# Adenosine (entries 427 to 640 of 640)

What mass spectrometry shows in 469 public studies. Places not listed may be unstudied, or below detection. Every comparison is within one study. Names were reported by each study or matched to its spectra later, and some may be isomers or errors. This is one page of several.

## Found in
• stromatolite mat (microbial community); 1 study
• dental plaque (microbial community with Homo sapiens); 1 study
• open ocean surface seawater (microbial community); 1 study
• feces (microbial community with Canis lupus familiaris); 1 study
• lake water (microbial community); 1 study
• coastal seawater (microbial community); 1 study
• open ocean seawater (microbial community); 1 study
• cultured cells (microbial community); 1 study
• deep chlorophyll maximum (microbial community); 1 study
• lake water column (microbial community); 1 study
• oceanic water column (microbial community); 1 study

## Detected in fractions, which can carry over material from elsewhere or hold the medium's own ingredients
• cultured cells, culture medium (Escherichia coli); 2 studies
• culture medium (Homo sapiens); 2 studies
• cultured cells, culture medium (Acinetobacter johnsonii); 1 study
• cultured cells, culture medium (Acinetobacter radioresistens); 1 study
• cultured cells, culture medium (Acutalibacter muris); 1 study
• cultured cells, culture medium (Akkermansia muciniphila); 1 study
• cultured cells, culture medium (Bacteroides caecimuris); 1 study
• cultured cells, culture medium (Blautia coccoides); 1 study
• cultured cells, culture medium (Eggerthella lenta); 1 study
• oral keratinocytes, culture medium (Homo sapiens); 1 study
• HT-29 cells, culture medium (Homo sapiens); 1 study
• Caco-2 cells, culture medium (Homo sapiens); 1 study
• cardiac fibroblasts, culture medium (Homo sapiens); 1 study
• cultured cells, culture medium (Muribaculum intestinale); 1 study
• heart interstitial fluid, interstitial fluid (Mus musculus); 1 study
• kidney interstitial fluid, interstitial fluid (Mus musculus); 1 study
• liver interstitial fluid, interstitial fluid (Mus musculus); 1 study
• lung interstitial fluid, interstitial fluid (Mus musculus); 1 study
• mesenchymal stem cells, mitochondria (Mus musculus); 1 study
• culture medium (Mus musculus); 1 study
• cultured cells, culture medium (Phaeodactylum tricornutum); 1 study
• cultured cells, mRNA-enriched RNA (Thermococcus sp. AM4); 1 study
• cultured cells, culture medium (Turicimonas muris); 1 study
• cultured cells, culture medium (Veillonella parvula); 1 study
• surface seawater, particulate matter (microbial community); 1 study
• reactor water, culture medium (microbial community); 1 study

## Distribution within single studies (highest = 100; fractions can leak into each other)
• Canis lupus familiaris: duodenum 100, colon 86, rectum 68, ileum 14
• Mus musculus: heart 100, kidney 20, liver 16, lung 5
• Mus musculus: liver interstitial fluid interstitial fluid 100, heart interstitial fluid interstitial fluid 37, kidney interstitial fluid interstitial fluid 25, lung interstitial fluid interstitial fluid 10

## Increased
• human A375 melanoma cells; ranolazine vs no ranolazine in vemurafenib-resistant cells: 1.6x (n=4)
• unpaired adult female Schistosoma mansoni worms cultured in vitro; ascorbate vs no ascorbate (24 h): 3x (n=5)
• human AsPC-1 pancreatic cancer cells; gemcitabine (50 µM, 72 h) vs DMSO: 1.6x (n=5)
• human AsPC-1 pancreatic cancer cells; gemcitabine (50 µM, 72 h) vs DMSO, both with 40 µM ATP: 2x (n=5)
• blood plasma of adults, non-allergic or grass pollen allergic with profilin sensitization; severe profilin allergy vs non-allergic: 4.4x (n=6)
• blood plasma of healthy adults with overweight or obesity; high-dose glucagon infusion 4 h vs before infusion: 2.2x (n=10)
• blood plasma of adult patients hospitalized with suspected infection and control participants; melioidosis vs Escherichia coli infection: 1.6x (n=22)
• serum of adult male Swiss Webster mice; six-member bacterial community vs germ-free: 16x (n=5)
• serum of adult male Swiss Webster mice; conventional microbiota vs germ-free: 15x (n=3)
• serum of adult mice; fasted vs fed in TgL mice after tamoxifen: 8.3x (n=4)
• bone marrow-derived macrophages from mice, cultured with L929-conditioned medium; LPS priming and ATP stimulation vs untreated: 310x (n=4)
• bone marrow-derived macrophages from C57BL/6 mice, differentiated in culture with M-CSF; β-glucan training then LPS restimulation vs naive: 2x (n=8)
• CD4+ T cells isolated from spleens of Fbxo7 LacZ mice and activated in culture with anti-CD3 and anti-CD28; Fbxo7 LacZ/LacZ mutant vs wild type, both activated for 48 h: 2.5x (n=6)
• in vitro differentiated CD4+ T cells from wild-type C57BL/6 mice; Th17 conditions vs no added cytokines, wild type: 13x (n=3)
• cecal contents of C57BL/6 mice; DSS colitis (1.5% DSS for 5 days) vs control: 2.2x (n=5)
• cecal contents of germ-free BALB/c mice; fiber-rich vs fiber-free diet, both germ-free: 6.3x (n=4)
• cecal contents of BALB/c mice colonized with a 14-member synthetic human gut microbiota; fiber-rich vs fiber-free diet, both colonized with 14SM: 2.8x (n=4)
• colon of mice; 9 Gy irradiation vs not irradiated, both after saline infusion: 3x (n=4)
• colon of mice; 11 Gy irradiation vs not irradiated, both after saline infusion: 5.5x (n=4)
• Salmonella Typhimurium ATCC 14028 cells grown in Luria-Bertani medium; LPM 20 h vs LPM 4 h: 3.3x (n=3)
• intracellular metabolites of Sinorhizobium meliloti Rm2011 cells grown in M9 minimal medium with sucrose; pSymA and pSymB double deletion vs wild type: 2.2x (n=5)
• intracellular metabolites of Sinorhizobium meliloti Rm2011 cells grown in M9 minimal medium with sucrose; pSymB deletion vs wild type: 2x (n=5)
• cultured bloodstream-form Trypanosoma brucei brucei strain 427 cells; MIPS15 (1 µM, 5 h) vs DMSO: 3.5x (n=4)
• spent medium from axenic Phaeodactylum tricornutum cultures; 12 days vs 0 days after inoculation: 34x (n=4)
• Saccharomyces cerevisiae BY4743 cells; raffinose shift (about 8 h) vs glucose, wild type with empty vector: 4.1x (n=3)
• Escherichia coli BW25113 cells grown in MOPS rich medium vs Escherichia coli BW25113 cells grown in MOPS minimal medium with glucose; MOPS rich medium vs MOPS minimal medium, growth stages pooled: 4.5x (n=12)
• culture supernatant of Eggerthella lenta in defined EDM1 medium; 10 mM acetate vs 0 mM acetate in DSM 2243 cultures at 50 h: 5.3x (n=3)
• Bacillus subtilis mneP mneS mutant cells grown in LB; 0.15 mM MnCl2 vs untreated: 4.1x (n=3)
• Bacillus subtilis yqgC sodA double mutant cells grown in LB; 0.15 mM MnCl2 vs untreated: 2x (n=3)
• Bacillus subtilis yqgC sodA double mutant cells grown in LB vs Bacillus subtilis CU1065 cells grown in LB; yqgC sodA mutant vs wild type, both with 0.15 mM MnCl2: 1.5x (n=3)
• Bacillus subtilis CU1065 cells grown in LB; 0.15 mM MnCl2 for 60 min vs untreated, mneP mneS deletion: 2.4x (n=3)
• Bacillus subtilis CU1065 cells grown in LB; 0.15 mM MnCl2 for 60 min vs untreated, yqgC sodA deletion: 3x (n=3)
• culture supernatant of Pseudomonas aeruginosa CW41 in a hollow-fiber infection model; ceftolozane/tazobactam 9 g/day vs untreated, at 47 h: 4.5x (n=3)
• culture medium conditioned by mouse non-small-cell lung cancer tumor-derived cell lines; PolG D256A mutant vs wild-type PolG tumor-derived cell lines: 1.5x (n=4)
• culture medium conditioned by activated mouse OT-I CD8+ T cells vs cell culture medium without cells, incubated for 10 h; medium after 10 h of activated T cell culture vs blank medium at 10 h: 2.3x (n=3)
• culture medium conditioned by activated mouse OT-I CD8+ T cells vs cell culture medium without cells, incubated for 30 h; medium after 30 h of activated T cell culture vs blank medium at 30 h: 8.3x (n=3)
• culture medium conditioned by activated mouse OT-I CD8+ T cells vs cell culture medium without cells, incubated for 48 h; medium after 48 h of activated T cell culture vs blank medium at 48 h: 13x (n=3)
• complete vascular smooth muscle cell growth medium vs complete vascular smooth muscle cell growth medium, not exposed to cells; medium conditioned 24 h by pulmonary artery smooth muscle cells vs fresh growth medium: 2.3x (n=3)
• L4-L5 dorsal root ganglia of adult mice injected with AAV9-Pirt; PP2Cm conditional knockout vs control: 7.6x (n=6)
• feces of germ-free C57BL/6 mice; Bacteroides acidifaciens colonization vs germ-free: 4.4x (n=4)
• feces of germ-free C57BL/6 mice; Clostridia consortium colonization vs germ-free: 4.6x (n=4)
• stool of mice; 10 Gy irradiation vs not irradiated, both after iron dextran infusion: 2.9x (n=4)
• feces of mice; acute 1% CCl4 (single dose) vs olive oil control: 1.6x (n=6)
• feces of infants and young children; age 6 months vs birth: 2.1x (n=40)
• feces of infants and young children; age 24 months vs birth: 9.6x (n=40)
• feces of adult male C57BL/6 mice; Altered Schaedler flora colonization vs germ-free: 2.6x (n=6)
• feces of adult male C57BL/6 mice; specific pathogen free microbiota vs germ-free: 23x (n=6)
• mouse Fh1-/- kidney-derived cell clones CL1 and CL19 vs mouse Fh1fl/fl kidney-derived cells; Fh1 knockout vs Fh1fl/fl, both with non-targeting siRNA: 2x (n=5)
• cultured human fibroblasts from patients; 5 days low serum vs standard culture, patient fibroblasts: 3x (n=7)
• cultured human fibroblasts from patients; 5 days low serum vs standard culture, control fibroblasts: 5.6x (n=7)
• gastrocnemius muscle of 4-month-old male FoxO1,3,4flox/flox mice; 11-day hindlimb immobilization vs control: 2.2x (n=4)
• gastrocnemius muscle of 4-month-old male muscle-specific FoxO1,3,4 triple-knockout mice vs gastrocnemius muscle of 4-month-old male FoxO1,3,4flox/flox mice; FoxO1,3,4 muscle knockout vs FoxO1,3,4flox/flox, both not immobilized: 2.4x (n=4)
• heads of adult Drosophila melanogaster; glial Ak1 knockdown vs control: 2.4x (n=3)
• heart of adult mice; 11 Gy irradiation vs no irradiation, both iron-infused: 4.1x (n=5)
• culture medium of human HT-29 cells; 200 nM Bxa protein vs buffer control: 2.5x (n=3)
• human JHOC5 ovarian cancer cells with doxycycline-inducible FDX2 knockout; FDX2 loss (doxycycline withdrawal for 5 days) vs FDX2 expressed (with doxycycline): 2.1x (n=4)
• Fh1 floxed mouse kidney epithelial cells expressing Cas9; Fh1 knockout vs Fh1 floxed, both with Cas9 only: 1.9x (n=3)
• human Kuramochi ovarian cancer cells adapted to 320 uM olaparib vs human Kuramochi ovarian cancer cells, drug-naive parental; olaparib-resistant (T320) vs drug-naive parental, both off drug: 12x (n=3)
• L1 larvae of Caenorhabditis elegans; starvation (4 h) vs feeding (4 h), both empty vector RNAi: 110x (n=3)
• left ventricular myocardium of human hearts; ischemic cardiomyopathy vs donor, females: 3.6x (n=5)
• left ventricular myocardium of human hearts; ischemic cardiomyopathy vs donor, males: 2.3x (n=7)
• left ventricular myocardium of human hearts; dilated cardiomyopathy vs donor, males: 2.1x (n=7)
• liver of adult male C57BL/6 mice; daytime feeding vs night feeding, collected at ZT23: 2.2x (n=3)
• liver of aged mice vs liver of aged C57BL/6 mice; beta-thalassemia model vs wild type: 1.9x (n=9)
• human MDA-MB-231 breast cancer cells; p38 gamma knockdown vs scrambled control: 1.8x (n=10)
• canine MDCK kidney cells; Exoc5 knockdown vs control: 2.1x (n=6)
• mitochondrial fraction of mouse bone marrow mesenchymal stem cells, cultured; hypoxia vs normoxia: 2x (n=4)
• donated human platelet concentrates in plasma; 4 °C with agitation vs 22 °C with agitation, day 14 of storage: 4.1x (n=8)
• donated human platelet concentrates in plasma; 4 °C without agitation vs 22 °C with agitation, day 14 of storage: 3.4x (n=8)
• FACS-sorted prominin-1-positive proximal tubule cells from kidneys of newborn (P0) mice; rapamycin vs untreated, in Tsc1 knockout: 2.7x (n=3)
• whole pupae of the alfalfa leafcutting bee Megachile rotundata; melanized pupae vs red-eye pupae: 1.5x (n=20)
• right ventricular free wall of adult male rats; SC144 vs vehicle, both in monocrotaline rats: 1.5x (n=10)
• particulate matter from incubated surface seawater microbial community, western Antarctic Peninsula; 3 °C and salinity 21 vs 0 °C and salinity 35: 2.3x (n=3)
• Toxoplasma gondii tachyzoites grown in human myotube cultures and filter-purified; sodium fluoroacetate (500 µM, 3 d) vs solvent control: 2.2x (n=3)
• uterine fluid of Holstein dairy cows; cows with metritis vs matched cows without metritis, on the day of metritis diagnosis: 2.5x (n=52)
• whole Caenorhabditis elegans worms; fasting for 4 hours vs fed ad libitum: 4x (n=3)
• whole adult Drosophila sechellia flies; males vs females, both 5 days old: 2x (n=3)

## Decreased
• human 143B osteosarcoma cells; antimycin and myxothiazol (24 h) vs ethanol vehicle, in wild-type cells: 4.4x (n=3)
• biofilms of Escherichia coli grown for 72 h in CFA medium; 0.15% MgSO4 vs 0.01% MgSO4: 18x (n=5)
• biofilms of Escherichia coli grown for 72 h in CFA medium; 0.25% MgSO4 vs 0.01% MgSO4: 12x (n=5)
• blood plasma of adult humans; ME/CFS vs healthy controls: 2.1x (n=39)
• human EDTA blood plasma; necrotizing soft-tissue infection vs non-infected controls: 1.6x (n=24)
• blood plasma of Malian individuals infected with Plasmodium falciparum; febrile malaria in transmission season vs asymptomatic infection at end of dry season: 1.5x (n=12)
• plasma of postmenopausal women; depression symptoms vs no depression symptoms, in postmenopausal women: 2.4x (n=31)
• serum of adult male C57BL/6J mice; antibiotic cocktail vs normal drinking water, both exposed to air: 5.8x (n=7)
• serum of mice; 8% hypoxia for 2 days vs normoxia: 10x (n=8)
• serum of adult mice; chronic 5% CCl4 vs olive oil control: 7.5x (n=6)
• serum of adult mice; chronic 10% CCl4 vs olive oil control: 3.1x (n=6)
• serum of adult mice; acute 1% CCl4 (single dose) vs olive oil control: 5.5x (n=6)
• serum of adult mice; acute 5% CCl4 (single dose) vs olive oil control: 6.4x (n=6)
• serum of male C57BL/6 STAM-model mice at 4 weeks of age; STZ plus high-fat diet (STAM) vs control at 4 weeks of age: 23x (n=5)
• serum of male C57BL/6 STAM-model mice at 7 weeks of age; STZ plus high-fat diet (STAM) vs control at 7 weeks of age: 4.3x (n=5)
• bone marrow-derived macrophages differentiated in culture from mice; heat-killed E. coli (18 h) vs untreated, wild type: 2.6x (n=3)
• human iPSC-derived brain organoids; PTEN and TP53 knockout vs wild type, both 4 months old: 5x (n=5)
• bronchoalveolar lavage fluid of adult male C57BL/6 mice; bleomycin (1 week) vs saline: 3.6x (n=6)
• bronchoalveolar lavage fluid of adult male C57BL/6 mice; bleomycin (2 weeks) vs saline: 4.5x (n=6)
• brown adipose tissue of adult male mice; TAC (2 weeks) vs sham operation: 1.5x (n=5)
• activated CD8+ T cells from mouse spleen and lymph nodes, cultured in vitro; serine-free vs serine-replete medium, in GOT1 knockout cells: 1.5x (n=3)
• activated CD8+ T cells from mouse spleen and lymph nodes, cultured in vitro; GOT1 knockout vs wild type, in serine-free medium: 1.8x (n=3)
• activated splenic naive CD8+ T cells from male C57BL/6J mice, cultured with anti-CD3, anti-CD28 and IL-2 for 24 h; G6pd knockout vs G6pd control: 4.3x (n=3)
• cecal contents of 129S1/SvImJ mice; high-fat diet (placebo water) vs chow diet: 3.4x (n=4)
• cecal contents of C57BL/6J mice; high-fat diet (placebo water) vs chow diet: 5.6x (n=3)
• cecal contents of 129S1/SvImJ mice; metronidazole vs placebo, both on high-fat diet: 2.6x (n=4)
• cecal contents of 129S1/SvImJ mice; vancomycin vs placebo, both on high-fat diet: 4.3x (n=4); this study has 2 more such comparisons
• cecal contents of adult male Swiss Webster mice; Bacteroides thetaiotaomicron mono-colonization vs germ-free: 2.3x (n=4)
• cecal contents of adult male Swiss Webster mice; Clostridium sporogenes mono-colonization vs germ-free: 5.9x (n=4)
• cecal contents of adult male Swiss Webster mice; Citrobacter portucalensis mono-colonization vs germ-free: 2.2x (n=8)
• cecum content of 12-week-old mice; simplified microbiota colonization vs germ-free: 3.2x (n=8)
• cecum tissue of 8-week-old female C57BL/6J mice; ampicillin vs vehicle, both with mock gavage: 2.2x (n=5)
• cecum of male C57BL/6J mice; high-fat high-sucrose (western) diet vs chow diet: 3.5x (n=3)
• cecum of male C57BL/6J mice; high-fat high-sucrose (western) diet vs high-fat diet: 2.5x (n=3)
• Saccharomyces cerevisiae cells grown in synthetic complete medium; histone H3 H113N mutant vs wild type: 2x (n=5)
• Staphylococcus aureus UAMS-1 cells grown in TSB with 14 mM glucose; codY mutant vs wild type, 6 h: 5.5x (n=3)
• Saccharomyces cerevisiae BY4743 cells; CTP1 overexpression vs empty vector, in mct1 deletion after shift to raffinose: 2.7x (n=3)
• culture supernatant of Clostridium innocuum grown anaerobically in modified BHI broth vs uninoculated modified BHI broth processed like culture supernatants; Clostridium innocuum culture vs uninoculated medium: 810x (n=4)
• culture supernatant of Bacteroides caecimuris grown anaerobically in modified BHI broth vs uninoculated modified BHI broth processed like culture supernatants; Bacteroides caecimuris culture vs uninoculated medium: 1.7x (n=4)
• culture supernatant of Lactobacillus reuteri grown anaerobically in modified BHI broth vs uninoculated modified BHI broth processed like culture supernatants; Limosilactobacillus reuteri culture vs uninoculated medium: 920x (n=4)
• culture supernatant of Enterococcus faecalis grown anaerobically in modified BHI broth vs uninoculated modified BHI broth processed like culture supernatants; Enterococcus faecalis culture vs uninoculated medium: 380x (n=4); this study has 7 more such comparisons
• SAM1 SAM2 double-knockout Saccharomyces cerevisiae cells (CEN.PK); 6 h after SAM withdrawal vs 0 h: 2.2x (n=3)
• SAM1 SAM2 double-knockout Saccharomyces cerevisiae cells (CEN.PK); 15 h after SAM withdrawal vs 0 h: 2.1x (n=3)
• anaerobic liquid cultures of Eggerthella lenta (cells and medium); 48 h vs 6 h of growth in BHI-R medium: 240x (n=3)
• anaerobic liquid cultures of Eggerthella lenta (cells and medium); 48 h vs 6 h of growth in CHG-R medium: 87x (n=3)
• anaerobic liquid cultures of Eggerthella lenta (cells and medium); 48 h vs 6 h of growth in Gifu-R medium: 41x (n=3)
• anaerobic liquid cultures of Eggerthella lenta (cells and medium); 48 h vs 6 h of growth in Mega-R medium: 34x (n=3)
• non-axenic Prochlorococcus MED4 cultures with associated heterotrophic bacteria; high-dose P-SSP7 infection vs no virus, 48 h: 2.5x (n=3)
• supragingival dental plaque from caries-active adults; 12 weeks of arginine or fluoride toothpaste vs baseline, caries-active: 2.3x (n=10)
• feces of adult male Swiss Webster mice; conventional microbiota vs germ-free: 2.2x (n=3)
• feces of adult male Swiss Webster mice; Bacteroides thetaiotaomicron mono-colonization vs germ-free: 5.8x (n=4)
• feces of adult male Swiss Webster mice; Clostridium sporogenes mono-colonization vs germ-free: 14x (n=4)
• feces of adult male Swiss Webster mice; Citrobacter portucalensis mono-colonization vs germ-free: 4.5x (n=8)
• human HCT-116 colorectal cancer cells; paclitaxel (24 h) vs untreated: 1.6x (n=4)
• heart tissue of mice; CHCHD10 S55L mutant vs wild type at 125 days: 28x (n=6)
• heart tissue of mice; CHCHD10 S55L mutant vs wild type at 225 days: 7.9x (n=5)
• hearts of aged (24-month-old) male C57BL/6J mice; LPS (1 mg/kg, 18 h) vs sham control: 2.5x (n=5)
• hearts of young adult (10-week-old) male C57BL/6J mice; LPS (3 mg/kg, 18 h) vs sham control: 12x (n=6)
• intestinal epithelial cells from the proximal small intestine of adult Dars2 fl/fl mice; Dars2 knockout vs control, both Dars2 fl/fl mice given tamoxifen: 1.8x (n=8)
• human K562 cells; 1000 nM methotrexate (24 h) vs vehicle: 1.7x (n=10)
• kidney of adult male C57BL/6 mice; ischemia-reperfusion injury vs sham: 2.6x (n=4)
• kidney of adult mice; cecal ligation and puncture sepsis (24 h) vs sham, both given 12C-serine: 2x (n=4)
• whole wandering third-instar larvae of Drosophila melanogaster carrying daGAL4 driver only; low-nutrient diet vs standard diet, in control larvae: 3x (n=5)
• liver of adult male C57BL/6J mice; CDAHFD for 1 week vs standard chow diet: 2.9x (n=6)
• liver of adult male C57BL/6J mice; CDAHFD for 4 weeks vs standard chow diet: 2.6x (n=6)
• liver of adult male C57BL/6J mice; CDAHFD for 8 weeks vs standard chow diet: 2.1x (n=6)
• liver of adult male C57BL/6J mice; CDAHFD for 12 weeks vs standard chow diet: 1.8x (n=6)
• liver of male ZDF rats; 17 weeks (vehicle, 6 weeks) vs 11 weeks baseline: 2x (n=8)
• liver of mice; chronic 5% CCl4 vs olive oil control: 1.6x (n=6)
• liver of mice; chronic 10% CCl4 vs olive oil control: 2.1x (n=6)
• liver of mice; acute 5% CCl4 vs olive oil control: 1.7x (n=6)
• lungs of adult female C57BL/6 mice; hyperoxia (>95% O2) vs room air, saline-treated: 1.6x (n=3)
• microdissected lung airways of adult male BALB/c mice; house dust mite sensitization vs saline, filtered air: 2.6x (n=8)
• resected lung tumours from patients with lung cancer; squamous cell carcinoma vs adenocarcinoma: 2.1x (n=16)
• human MDA-MB-468 breast cancer cells; homocysteine medium (24 h) vs methionine medium: 2x (n=4)
• human MDA-MB-468 breast cancer cells; homocysteine medium (48 h) vs methionine medium: 2x (n=4)
• donated human platelet concentrates in plasma; 4 °C without agitation vs 22 °C with agitation, day 2 of storage: 1.5x (n=8)
• tumor tissue from people with fibrolamellar carcinoma vs liver tissue from people; primary fibrolamellar carcinoma vs adjacent non-malignant liver: 3.5x (n=6)
• right ventricular free wall of adult male rats; monocrotaline with vehicle vs control: 1.9x (n=10)
• suspended particulate matter from the North Pacific Subtropical Gyre collected on 0.2 um filters; anticyclonic vs cyclonic eddy center, 10 m below deep chlorophyll maximum: 2.1x (n=3)
• spleen of mice; 11 Gy irradiation vs not irradiated, both saline-infused: 2.6x (n=4)
• spleen of mice; 10 Gy irradiation vs not irradiated, both iron-infused: 3.5x (n=5)
• spleen of mice; 11 Gy irradiation vs not irradiated, both iron-infused: 4x (n=5)
• spleen of aged C57BL/6 mice; Berkeley sickle cell disease model vs wild type: 1.8x (n=8)

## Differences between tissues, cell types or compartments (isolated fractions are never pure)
• gastrointestinal tract samples of dogs; colon vs ileum: 5.5x higher (n=6)
• Mus musculus tissue homogenate supernatant; galea vs brain, day 3 post-infection: 47x lower (n=5)
• gastrointestinal tract samples of dogs; ileum vs duodenum: 8.1x lower (n=6)
• Mus musculus; kidney vs liver: 2.3x higher (n=3)
• Mus musculus; kidney vs heart: 6.1x lower (n=8)
• Mus musculus interstitial fluid; kidney vs heart interstitial fluid: 2x lower (n=8)
• Mus musculus; liver vs kidney: 2.6x lower (n=3)
• Mus musculus; liver vs heart: 6.8x lower (n=8)
• Mus musculus interstitial fluid; liver vs heart interstitial fluid: 1.9x higher (n=8)
• Mus musculus; lung vs heart: 19x lower (n=7)
• Mus musculus interstitial fluid; lung vs heart interstitial fluid: 2.5x lower (n=8)
• suspended particulate matter from the North Pacific Subtropical Gyre collected on 0.2 um filters; 175 m vs deep chlorophyll maximum: 3.2x lower (n=33)